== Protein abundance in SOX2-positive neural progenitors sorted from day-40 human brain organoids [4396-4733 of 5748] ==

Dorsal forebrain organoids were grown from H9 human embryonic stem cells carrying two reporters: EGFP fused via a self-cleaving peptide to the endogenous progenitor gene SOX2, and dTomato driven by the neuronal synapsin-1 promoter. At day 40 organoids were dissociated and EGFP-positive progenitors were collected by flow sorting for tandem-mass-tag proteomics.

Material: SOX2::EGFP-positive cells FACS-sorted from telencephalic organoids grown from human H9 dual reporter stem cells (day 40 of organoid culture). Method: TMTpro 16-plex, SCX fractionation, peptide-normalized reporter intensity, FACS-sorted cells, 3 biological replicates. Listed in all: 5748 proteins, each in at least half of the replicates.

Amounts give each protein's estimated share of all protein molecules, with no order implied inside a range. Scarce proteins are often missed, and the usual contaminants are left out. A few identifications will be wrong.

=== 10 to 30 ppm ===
  ADAM10
  ADAM17
  ADGRG1
  ADRA2A
  AFAP1
  AFG2B
  AGO3
  AGRN
  ALDH1A2
  ALG1
  AMZ2
  ANAPC5
  ANK2
  ANKHD1
  ANKRD44
  ANKRD50
  ANKS1A
  APAF1
  APBB1
  ARHGAP12
  ARHGEF1
  ARMCX1
  ARSB
  ASAP1
  ASAP2
  ASAP3
  ASL
  ATM
  ATP1B2
  B3GLCT
  BANP
  BAZ2A
  BBX
  BEND3
  BEND5
  BID
  BLOC1S2
  BORCS6
  BRPF1
  C2orf49
  C2orf69
  CA14
  CACNA2D1
  CADM3
  CAND2
  CAPN5
  CCDC117
  CCDC177
  CCDC92
  CCNA2
  CCNL2
  CCNT1
  CDK11B
  CENPF
  CENPU
  CEP131
  CERS6
  CHKA
  CHML
  CHN1
  CIAO3
  CIP2A
  CLUAP1
  CLVS1
  CNNM3
  COG2
  COG3
  COMMD2
  COQ7
  COQ8B
  CPD
  CRB2
  CROT
  CSNK1E
  CTBS
  CTNND2
  CXXC5
  DAB2IP
  DCUN1D4
  DICER1
  DLG3
  DLG4
  DNAL4
  DNTTIP1
  DTNA
  DXO
  EFNB2
  EIF4ENIF1
  EMC7
  ENDOD1
  EP300
  EPB41L5
  ERBIN
  ERGIC2
  ERMP1
  ESS2
  ETFDH
  ETV6
  FAAH
  FAM120B
  FAM120C
  FAM241B
  FAM91A1
  FARS2
  FASTKD5
  FBXL18
  FGD4
  FGFBP3
  FHIP2A
  FNBP1
  FRMD4A
  FYN
  GFM2
  GIT2
  GNA12
  GNB1L
  GNE
  GOLGA5
  GPATCH1
  GPCPD1
  GPN2
  GPRASP2
  GPRIN1
  GRAMD4
  GRK2
  GRN
  GTF2H2
  GTF2H4
  GTF3A
  HAUS6
  HECTD3
  HECTD4
  HNMT
  HOMER1
  IFT140
  IFT56
  IFT70A
  INTS2
  IPO13
  ISG20L2
  ITCH
  ITGB8
  ITPK1
  ITPRIP
  KANSL3
  KAT5
  KATNB1
  KBTBD2
  KCTD21
  KCTD6
  KCTD7
  KDM5A
  KLF16
  KLHL14
  KRAS
  KRT8
  KTI12
  L1CAM
  LCOR
  LIN28A
  LIN54
  LMBRD2
  LONP2
  LTV1
  MAGED1
  MAGT1
  MAIP1
  MALT1
  MAN2B2
  MAN2C1
  MCAT
  MCRS1
  MCUB
  MED12
  MFGE8
  MIER1
  MLYCD
  MPV17
  MRC2
  MRM3
  MRPS10
  MSL3
  MTCL2
  MTFR1
  MTIF2
  MTMR6
  MTOR
  MYO9B
  NAA16
  NCBP2AS2
  NDUFAF7
  NF2
  NKIRAS1
  NOL8
  NR2F6
  NSUN6
  NUB1
  NUBPL
  OS9
  OSGEPL1
  OTULIN
  PACC1
  PACSIN3
  PAG1
  PARD3
  PARP16
  PCF11
  PDK2
  PDLIM7
  PDPR
  PFKFB2
  PGK2
  PHKB
  PHRF1
  PHYHIP
  PI4KB
  PIAS1
  PIAS2
  PIK3C3
  PIK3R2
  PLA2G15
  PLIN2
  PLPP6
  POGLUT3
  POLR1G
  POLR3B
  POU3F2
  PPDPF
  PPFIA3
  PRKAB2
  PRKX
  PTK7
  PTPRZ1
  PTRH1
  PXYLP1
  QSOX2
  RAB29
  RAB31
  RAD17
  RALBP1
  RAPH1
  RBM18
  RBM23
  RBM4B
  RELCH
  RILPL1
  RMND1
  RNF167
  RNF169
  RNF25
  RPP40
  SAMD4B
  SBF1
  SCAI
  SCAP
  SCAPER
  SCLY
  SCRN3
  SENP1
  SENP7
  SEPSECS
  SERINC1
  SERPINI1
  SETD2
  SLC25A15
  SLC25A46
  SMARCA2
  SMC6
  SMPD1
  SNX8
  SP2
  SPDL1
  SPIN2B
  SPRYD7
  SQSTM1
  SSBP2
  STK4
  STX16
  SVIL
  TAOK1
  TAOK2
  TAPBP
  TATDN3
  TBC1D10B
  TBCK
  TBL1X
  TCEA2
  TELO2
  THAP12
  TIMM17B
  TMEM165
  TOMM40L
  TOP3B
  TRAPPC11
  TRAPPC13
  TRIM65
  TRIO
  TRIP11
  TRIP4
  TRIP6
  TRMT1L
  TSC2
  TSPAN7
  TTC27
  TTC39C
  TTC4
  TXNIP
  UBE2J1
  UBIAD1
  UQCC1
  USP19
  USP4
  UTP20
  UTP25
  VHL
  VMA22
  VPS39
  WASF3
  WDR46
  WDR74
  WFS1
  WWOX
  XRN1
  YBX3
  ZC3H6
  ZCCHC9
  ZDHHC17
  ZDHHC6
  ZEB2
  ZFYVE1
  ZFYVE27
  ZNF668
  ZNF672
  ZNF687
  ZNF711
  ZNF8
  ZNF865
  ZNHIT3